purD – Phosphoribosylamine--glycine ligase in Bacillus subtilis [P12039]

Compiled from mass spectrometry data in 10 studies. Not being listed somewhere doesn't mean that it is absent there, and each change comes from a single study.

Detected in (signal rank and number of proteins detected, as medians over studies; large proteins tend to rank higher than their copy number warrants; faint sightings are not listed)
pellicle biofilm; no. 200 of 2500 (1 study)
spores; no. 650 of 1800 (1 study)
cultured cells; no. 910 of 1700 (5 studies, 160 to 1400)
spores and germinating cells; no. 1000 of 1500 (1 study)

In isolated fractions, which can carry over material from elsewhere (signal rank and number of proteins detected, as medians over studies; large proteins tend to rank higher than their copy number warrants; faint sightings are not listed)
cultured cells, cytosol; no. 200 of 1100 (1 study)

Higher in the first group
Bacillus subtilis cultures grown in LB medium at 37 °C | 60 min at 54 °C vs before heat shock, wild type | 2.1-fold (n=3)
Bacillus subtilis 168 cells grown in LB | transition phase vs late exponential phase, wild type | 1.6-fold (n=4)
Bacillus subtilis 168 cells grown in LB | transition phase vs late exponential phase, (p)ppGpp0 ymcA double mutant | 1.5-fold (n=4)
pellicle biofilm of Bacillus subtilis NCIB 3610 | 20 h vs 8 h of biofilm growth | 2.2-fold (n=3)

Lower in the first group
Bacillus subtilis PY79 cells with clean deletion of rsbRA-rsbS and all other stressosome components | 3% ethanol (60 min) vs untreated, in stressosome deletion strain | 1.7-fold (n=3)
Bacillus subtilis 168 cells grown in LB | ymcA deletion vs (p)ppGpp0 parent, late exponential phase | 3.9-fold (n=4)